== Proteins of the human 3-minute salivary pellicle formed on PMMA dental material [1-215 of 430] ==

Within minutes of contact with saliva, every surface in the mouth gains a thin adsorbed protein layer called the acquired pellicle. Restorative materials can differ from enamel in which proteins they bind. Specimens of polymethyl methacrylate (PMMA), the acrylic used for denture bases and provisional restorations, were worn in the mouths of healthy adults for 3 minutes. The bound proteins were eluted and identified by in-gel digestion and LC-MS/MS.

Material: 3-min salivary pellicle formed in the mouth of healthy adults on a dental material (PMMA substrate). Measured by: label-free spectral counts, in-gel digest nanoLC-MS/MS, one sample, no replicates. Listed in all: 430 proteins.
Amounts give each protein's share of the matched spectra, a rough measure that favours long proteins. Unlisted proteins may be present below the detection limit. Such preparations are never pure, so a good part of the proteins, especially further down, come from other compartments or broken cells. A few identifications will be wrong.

Zymogen granule protein 16 homolog B (ZG16B): 4.3%; Keratin, type I cytoskeletal 13 (KRT13): 2.2%; Keratin, type II cytoskeletal 4 (KRT4): 2.2%; Desmoplakin (DSP): 1.9%, annotated in: cell junction and desmosome; Keratin, type II cytoskeletal 6A (KRT6A): 1.4%; Myosin-9 (MYH9): 1.1%, annotated in: cytoplasm and cytoskeleton; Annexin A1 (ANXA1): 1.1%, annotated in: nucleus and cytoplasm; Lysozyme C (LYZ): 1%, annotated in: secreted; Keratin, type II cytoskeletal 5 (KRT5): 1%, annotated in: cytoplasm; Actin, cytoplasmic 1 (ACTB/ACTG1): 1%, annotated in: cytoplasm and cytoskeleton; Keratin, type I cytoskeletal 14 (KRT14): 1%, annotated in: cytoplasm and nucleus; Protein-glutamine gamma-glutamyltransferase E (TGM3): 0.96%, annotated in: cytoplasm; 14-3-3 protein sigma (SFN): 0.92%, annotated in: cytoplasm and nucleus; Cornulin (CRNN): 0.91%, annotated in: cytoplasm; Heat shock protein beta-1 (HSPB1): 0.88%, annotated in: cytoplasm and nucleus; Albumin (ALB): 0.82%, annotated in: secreted; Mucin-5B (MUC5B): 0.82%, annotated in: secreted; Neuroblast differentiation-associated protein AHNAK (AHNAK): 0.81%, annotated in: nucleus; Apolipoprotein A-I (APOA1): 0.78%, annotated in: secreted; Keratin, type I cytoskeletal 16 (KRT16): 0.73%; BPI fold-containing family A member 2 (BPIFA2): 0.72%, annotated in: secreted; Carbonic anhydrase 6 (CA6): 0.71%, annotated in: secreted; Lactotransferrin (LTF): 0.71%, annotated in: secreted and cytoplasmic granule; Annexin A2 (ANXA2): 0.7%, annotated in: secreted and extracellular space; Protein S100-A8 (S100A8): 0.67%, annotated in: secreted and cytoplasm; Keratin, type II cytoskeletal 2 oral (KRT76): 0.66%; Alpha-2-macroglobulin-like protein 1 (A2ML1): 0.61%, annotated in: secreted; Junction plakoglobin (JUP): 0.61%, annotated in: cell junction and adherens junction.
Polymeric immunoglobulin receptor (PIGR): 0.6%, annotated in: cell membrane and secreted; Desmoglein-1 (DSG1): 0.59%, annotated in: cell membrane and cell junction; Fructose-bisphosphate aldolase A (ALDOA): 0.57%, annotated in: cytoplasm and myofibril; Periplakin (PPL): 0.55%, annotated in: cell junction and desmosome; Lactoperoxidase (LPO): 0.52%, annotated in: secreted and cytoplasm; Desmoglein-3 (DSG3): 0.52%, annotated in: cell membrane and cell junction; Envoplakin (EVPL): 0.51%, annotated in: cell junction and desmosome; Programmed cell death 6-interacting protein (PDCD6IP): 0.51%, annotated in: cytoplasm and cytosol; Alpha-actinin-4 (ACTN4): 0.49%, annotated in: nucleus and cytoplasm; Elongation factor 1-alpha 1 (EEF1A1/EEF1A1P5): 0.46%, annotated in: cytoplasm and nucleus; Immunoglobulin kappa constant (IGKC): 0.46%, annotated in: secreted and cell membrane; Keratin, type II cytoskeletal 78 (KRT78): 0.45%; Calpain-1 catalytic subunit (CAPN1): 0.45%, annotated in: cytoplasm and cell membrane; Protein S100-A9 (S100A9): 0.44%, annotated in: secreted and cytoplasm; 6-phosphogluconate dehydrogenase, decarboxylating (PGD): 0.44%, annotated in: cytoplasm; Immunoglobulin heavy constant alpha 1 (IGHA1): 0.43%, annotated in: secreted and cell membrane; Heat shock protein HSP 90-beta (HSP90AB1): 0.43%, annotated in: cytoplasm and melanosome; 14-3-3 protein zeta/delta (YWHAZ): 0.42%, annotated in: cytoplasm and melanosome; Myeloperoxidase (MPO): 0.41%, annotated in: lysosome; Heat shock 70 kDa protein 1A (HSPA1A/HSPA1B): 0.41%, annotated in: cytoplasm and nucleus; Prolactin-inducible protein (PIP): 0.4%, annotated in: secreted; Alpha-amylase 1 (AMY1A): 0.4%; Scavenger receptor cysteine-rich domain-containing protein DMBT1 (DMBT1): 0.4%, annotated in: secreted; Hornerin (HRNR): 0.39%, annotated in: cytoplasmic granule; Pyruvate kinase PKM (PKM): 0.39%, annotated in: cytoplasm and nucleus; Glyceraldehyde-3-phosphate dehydrogenase (GAPDH): 0.36%, annotated in: cytoplasm and cytosol; Elongation factor 2 (EEF2): 0.36%, annotated in: cytoplasm and nucleus; Glutathione S-transferase P (GSTP1): 0.35%, annotated in: cytoplasm and mitochondrion.
Immunoglobulin gamma-1 heavy chain (P0DOX5): 0.35%, annotated in: secreted and cell membrane; Serpin B5 (SERPINB5): 0.34%, annotated in: secreted and extracellular space; Protein disulfide-isomerase A3 (PDIA3): 0.34%, annotated in: endoplasmic reticulum and melanosome; Hemoglobin subunit beta (HBB): 0.33%; Suprabasin (SBSN): 0.33%, annotated in: secreted; BPI fold-containing family B member 1 (BPIFB1): 0.33%, annotated in: secreted; Perilipin-3 (PLIN3): 0.33%, annotated in: lipid droplet and endosome membrane; Gelsolin (GSN): 0.32%, annotated in: cytoplasm and cytoskeleton; Keratin, type II cytoskeletal 1b (KRT77): 0.32%; Sulfotransferase 2B1 (SULT2B1): 0.32%, annotated in: cytoplasm and cytosol; Small proline-rich protein 3 (SPRR3): 0.31%, annotated in: cytoplasm; Plastin-3 (PLS3): 0.31%, annotated in: cytoplasm; Peroxiredoxin-1 (PRDX1): 0.31%, annotated in: cytoplasm and melanosome; Mesothelin (MSLN): 0.31%, annotated in: cell membrane and Golgi; Nucleobindin-2 (NUCB2): 0.31%, annotated in: Golgi and membrane; Extracellular matrix protein 1 (ECM1): 0.31%, annotated in: secreted and extracellular space; Antileukoproteinase (SLPI): 0.3%, annotated in: secreted; Leukocyte elastase inhibitor (SERPINB1): 0.3%, annotated in: secreted and cytoplasm; SPARC-like protein 1 (SPARCL1): 0.3%, annotated in: secreted and extracellular space; Protein disulfide-isomerase (P4HB): 0.29%, annotated in: endoplasmic reticulum and melanosome; Cystatin-SN (CST1): 0.29%, annotated in: secreted; Phosphoglycerate kinase 1 (PGK1): 0.28%, annotated in: cytoplasm and cytosol; Fatty acid-binding protein 5 (FABP5): 0.28%, annotated in: cytoplasm and nucleus; Tubulin beta-4B chain (TUBB4B): 0.27%, annotated in: cytoplasm and cytoskeleton; Serpin B3 (SERPINB3): 0.27%, annotated in: cytoplasm; Plakophilin-1 (PKP1): 0.27%, annotated in: cell junction and desmosome; Calcium-activated chloride channel regulator 4 (CLCA4): 0.27%, annotated in: cell membrane and apical cell membrane; Protein NDRG1 (NDRG1): 0.27%, annotated in: cytoplasm and cytosol.
Poly(rC)-binding protein 1 (PCBP1): 0.26%, annotated in: nucleus and cytoplasm; Ezrin (EZR): 0.26%, annotated in: apical cell membrane and cell projection; Ras GTPase-activating-like protein IQGAP1 (IQGAP1): 0.26%, annotated in: cell membrane and nucleus; Matrix Gla protein (MGP): 0.25%, annotated in: secreted; Filaggrin-2 (FLG2): 0.25%, annotated in: cytoplasm and cytoplasmic granule; Prelamin-A/C (LMNA): 0.25%, annotated in: nucleus and nucleoplasm; Involucrin (IVL): 0.25%, annotated in: cytoplasm; ERO1-like protein alpha (ERO1A): 0.24%, annotated in: endoplasmic reticulum and Golgi; Peroxiredoxin-5, mitochondrial (PRDX5): 0.24%, annotated in: mitochondrion and cytoplasm; Galectin-3 (LGALS3): 0.24%, annotated in: cytoplasm and nucleus; Peptidyl-prolyl cis-trans isomerase A (PPIA): 0.22%, annotated in: cytoplasm and secreted; DnaJ homolog subfamily C member 3 (DNAJC3): 0.22%, annotated in: endoplasmic reticulum; All-trans-retinol dehydrogenase [NAD(+)] ADH7 (ADH7): 0.21%, annotated in: cytoplasm; Cofilin-1 (CFL1): 0.21%, annotated in: nucleus and cytoplasm; Tubulin alpha-1B chain (TUBA1B): 0.21%, annotated in: cytoplasm and cytoskeleton; Carbonyl reductase [NADPH] 3 (CBR3): 0.2%, annotated in: cytoplasm; Cystatin-B (CSTB): 0.2%, annotated in: cytoplasm and nucleus; Profilin-1 (PFN1): 0.2%, annotated in: cytoplasm and cytoskeleton; IgGFc-binding protein (FCGBP): 0.2%, annotated in: secreted; Immunoglobulin lambda-1 light chain (IGLL5): 0.2%, annotated in: secreted and cell membrane; Ubiquitin-like modifier-activating enzyme 1 (UBA1): 0.2%, annotated in: cytoplasm and mitochondrion; Mucin-7 (MUC7): 0.2%, annotated in: secreted; Heat shock cognate 71 kDa protein (HSPA8): 0.19%, annotated in: cytoplasm and melanosome; Fibrinogen beta chain (FGB): 0.19%, annotated in: secreted; Galectin-3-binding protein (LGALS3BP): 0.19%, annotated in: secreted and extracellular space; Keratinocyte proline-rich protein (KPRP): 0.19%, annotated in: cytoplasm; Clusterin (CLU): 0.19%, annotated in: secreted and cytoplasm; 14-3-3 protein beta/alpha (YWHAB): 0.19%, annotated in: cytoplasm and melanosome.
Niban-like protein 1 (FAM129B): 0.18%; Complement C3 (C3): 0.18%, annotated in: secreted and cell surface; Myosin light polypeptide 6 (MYL6): 0.18%; Polyadenylate-binding protein 1 (PABPC1): 0.18%, annotated in: cytoplasm and stress granule; Proline-rich protein 27 (PRR27): 0.18%, annotated in: secreted; Cystatin-D (CST5): 0.18%, annotated in: secreted; ADP-ribosylation factor 1 (ARF1/ARF3): 0.17%, annotated in: Golgi and synapse; Apolipoprotein B-100 (APOB): 0.17%, annotated in: cytoplasm and secreted; DnaJ homolog subfamily B member 1 (DNAJB1): 0.17%, annotated in: cytoplasm and nucleus; Keratin, type I cytoskeletal 19 (KRT19): 0.17%; Protein LEG1 homolog (LEG1): 0.17%, annotated in: secreted; Peroxiredoxin-6 (PRDX6): 0.17%, annotated in: cytoplasm and lysosome; Prosaposin (PSAP): 0.17%, annotated in: lysosome and secreted; Heat shock protein HSP 90-alpha (HSP90AA1): 0.16%, annotated in: nucleus and cytoplasm; Small ribosomal subunit protein eS19 (RPS19): 0.16%, annotated in: cytoplasm and nucleus; Protein S100-A11 (S100A11): 0.16%, annotated in: cytoplasm and nucleus; Galectin-7 (LGALS7): 0.16%, annotated in: cytoplasm and nucleus; Calpain small subunit 1 (CAPNS1): 0.16%, annotated in: cytoplasm and cell membrane; Cystatin-SA (CST2): 0.16%, annotated in: secreted; Immunoglobulin lambda constant 2 (IGLC2/IGLC3): 0.15%, annotated in: secreted and cell membrane; Ribonuclease inhibitor (RNH1): 0.15%, annotated in: cytoplasm and nucleus; Enoyl-CoA hydratase, mitochondrial (ECHS1): 0.15%, annotated in: mitochondrion; Sciellin (SCEL): 0.15%, annotated in: cytoplasm and membrane; Cysteine-rich secretory protein 3 (CRISP3): 0.15%, annotated in: secreted; Zinc-alpha-2-glycoprotein (AZGP1): 0.15%, annotated in: secreted; Keratin, type I cytoskeletal 17 (KRT17): 0.15%, annotated in: cytoplasm; Hemoglobin subunit alpha (HBA1): 0.15%; Keratin, type II cytoskeletal 80 (KRT80): 0.15%.
V-set and immunoglobulin domain-containing protein 10-like (VSIG10L): 0.15%, annotated in: membrane; Alpha-enolase (ENO1): 0.14%, annotated in: cytoplasm and cell membrane; Chloride intracellular channel protein 1 (CLIC1): 0.14%, annotated in: nucleus and cytoplasm; Fibrinogen gamma chain (FGG): 0.14%, annotated in: secreted; Thioredoxin (TXN): 0.14%, annotated in: nucleus and cytoplasm; Keratin, type II cytoskeletal 3 (KRT3): 0.14%; Cellular retinoic acid-binding protein 2 (CRABP2): 0.14%, annotated in: cytoplasm and endoplasmic reticulum; Protein-glutamine gamma-glutamyltransferase K (TGM1): 0.14%, annotated in: membrane; Transitional endoplasmic reticulum ATPase (VCP): 0.14%, annotated in: cytoplasm and cytosol; Desmocollin-1 (DSC1): 0.14%, annotated in: cell membrane and cell junction; Plastin-2 (LCP1): 0.14%, annotated in: cytoplasm and cytoskeleton; Fatty acid synthase (FASN): 0.14%, annotated in: cytoplasm and melanosome; Immunoglobulin heavy constant mu (IGHM): 0.13%, annotated in: secreted and cell membrane; Peroxiredoxin-2 (PRDX2): 0.13%, annotated in: cytoplasm; Desmocollin-2 (DSC2): 0.13%, annotated in: cell membrane and cell junction; Alpha-actinin-1 (ACTN1): 0.13%, annotated in: cytoplasm and cytoskeleton; Elongation factor 1-gamma (EEF1G): 0.13%; Heterogeneous nuclear ribonucleoprotein K (HNRNPK): 0.13%, annotated in: cytoplasm and nucleus; 14-3-3 protein theta (YWHAQ): 0.13%, annotated in: cytoplasm; Keratin, type I cytoskeletal 15 (KRT15): 0.13%; F-box only protein 50 (NCCRP1): 0.13%, annotated in: cytoplasm; Sulfhydryl oxidase 1 (QSOX1): 0.13%, annotated in: Golgi and secreted; Hsc70-interacting protein (ST13): 0.13%, annotated in: cytoplasm; Ras-related C3 botulinum toxin substrate 2 (RAC2): 0.12%, annotated in: cytoplasm; Myosin regulatory light chain 12A (MYL12A/MYL12B): 0.12%; Protein S100-A14 (S100A14): 0.12%, annotated in: cytoplasm; Arginase-1 (ARG1): 0.12%, annotated in: cytoplasm and cytoplasmic granule; Keratin, type II cytoskeletal 6C (KRT6C): 0.12%.
Cathepsin G (CTSG): 0.12%, annotated in: cell membrane and cytoplasmic granule; Histone H4 (H4C1): 0.12%, annotated in: nucleus and chromosome; Nicotinamide phosphoribosyltransferase (NAMPT): 0.12%, annotated in: nucleus and cytoplasm; Macrophage-capping protein (CAPG): 0.12%, annotated in: nucleus and cytoplasm; Large ribosomal subunit protein uL11 (RPL12): 0.12%, annotated in: cytoplasm; Cathepsin D (CTSD): 0.12%, annotated in: lysosome and melanosome; Aldehyde dehydrogenase, dimeric NADP-preferring (ALDH3A1): 0.12%, annotated in: cytoplasm; Small ribosomal subunit protein uS2 (RPSA): 0.12%, annotated in: cell membrane and cytoplasm; Serine protease HTRA1 (HTRA1): 0.11%, annotated in: cell membrane and secreted; Epidermal growth factor receptor kinase substrate 8-like protein 2 (EPS8L2): 0.11%, annotated in: cytoplasm and cell projection; Clathrin heavy chain 1 (CLTC): 0.11%, annotated in: cytoplasmic vesicle membrane and membrane; Phospholipase A2, membrane associated (PLA2G2A): 0.11%, annotated in: secreted and cell membrane; Neutrophil defensin 1 (DEFA1/DEFA3): 0.11%, annotated in: secreted; BPI fold-containing family B member 2 (BPIFB2): 0.11%, annotated in: secreted; Carbonyl reductase [NADPH] 1 (CBR1): 0.11%, annotated in: cytoplasm; Ubiquitin-ribosomal protein eL40 fusion protein (UBA52/RPS27A/UBB/…): 0.11%, annotated in: cytoplasm and nucleus; Calpain-2 catalytic subunit (CAPN2): 0.11%, annotated in: cytoplasm and cell membrane; 14-3-3 protein epsilon (YWHAE): 0.11%, annotated in: nucleus and cytoplasm; Immunoglobulin J chain (JCHAIN): 0.11%, annotated in: secreted; Transgelin-2 (TAGLN2): 0.11%; Cystatin-C (CST3): 0.11%, annotated in: secreted; Alpha-soluble NSF attachment protein (NAPA): 0.11%, annotated in: cell membrane; Phospholipid transfer protein (PLTP): 0.11%, annotated in: secreted and nucleus; Histone H2B type 1-C/E/F/G/I (H2BC4/H2BC5/H2BC9/…): 0.11%, annotated in: nucleus and chromosome; Serpin B12 (SERPINB12): 0.11%, annotated in: cytoplasm; Parkinson disease protein 7 (PARK7): 0.11%, annotated in: cell membrane and cytoplasm; Transmembrane protease serine 11B (TMPRSS11B): 0.096%, annotated in: cell membrane; Kallikrein-10 (KLK10): 0.096%, annotated in: secreted.
Endoplasmic reticulum chaperone BiP (HSPA5): 0.096%, annotated in: endoplasmic reticulum and melanosome; Na(+)/H(+) exchange regulatory cofactor NHE-RF1 (NHERF1): 0.096%, annotated in: cytoplasm and apical cell membrane; ADP-ribosylation factor 6 (ARF6): 0.096%, annotated in: cytoplasm and cytosol; Synaptic vesicle membrane protein VAT-1 homolog (VAT1): 0.096%, annotated in: cytoplasm and mitochondrion; Endoplasmic reticulum resident protein 29 (ERP29): 0.096%, annotated in: endoplasmic reticulum and melanosome; Adenylyl cyclase-associated protein 1 (CAP1): 0.096%, annotated in: cell membrane; N-acetyl-D-glucosamine kinase (NAGK): 0.096%; Fibrinogen alpha chain (FGA): 0.096%, annotated in: secreted; Eukaryotic translation initiation factor 5A-1 (EIF5A): 0.096%, annotated in: cytoplasm and nucleus; Monocyte differentiation antigen CD14 (CD14): 0.096%, annotated in: cell membrane and secreted; UMP-CMP kinase (CMPK1): 0.096%, annotated in: nucleus and cytoplasm; Apolipoprotein A-IV (APOA4): 0.096%, annotated in: secreted; Charged multivesicular body protein 4b (CHMP4B): 0.096%, annotated in: cytoplasm and cytosol; Monoglyceride lipase (MGLL): 0.096%, annotated in: cytoplasm and cytosol; Stress-induced-phosphoprotein 1 (STIP1): 0.096%, annotated in: cytoplasm and nucleus; Immunoglobulin heavy constant gamma 2 (IGHG2): 0.096%, annotated in: secreted and cell membrane; Protein FAM25A (FAM25A/FAM25C/FAM25G): 0.086%; Tripartite motif-containing protein 29 (TRIM29): 0.086%, annotated in: cytoplasm and lysosome; Complement C4-A (C4A/C4B): 0.086%, annotated in: secreted and synapse.

Desmosome components (desmoplakin, plakoglobin, desmogleins 1 and 3, periplakin, envoplakin) and oral keratins 4, 13 and 76 indicate that fragments of oral epithelium are captured in the film. Typical salivary proteins are also present, among them ZG16B, mucin-5B, carbonic anhydrase 6, lactotransferrin, lactoperoxidase, polymeric immunoglobulin receptor and IgA chains. Apolipoprotein A-I and albumin point to some serum-derived material. Values are each protein's share of the total protein signal in the sample, not absolute amounts.